## SAOUHSC_00236 6-phospho-beta-glucosidase, putative in Staphylococcus aureus [Q2G1A9]

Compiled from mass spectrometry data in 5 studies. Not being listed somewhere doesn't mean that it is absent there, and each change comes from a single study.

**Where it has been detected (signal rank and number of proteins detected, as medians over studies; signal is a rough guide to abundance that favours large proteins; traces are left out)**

- cultured cells	no. 960 of 1600 (3 studies, 940 to 980)

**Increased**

- ciprofloxacin-resistant Staphylococcus aureus (strain NCTC 8325 background) | A549 cell infection environment vs TSB medium | 2.5x (n=3)
- Staphylococcus aureus USA300 JE2 strains grown in Mueller-Hinton broth | monensin-resistant mutant 2 vs susceptible parent strain | 1.5x (n=2)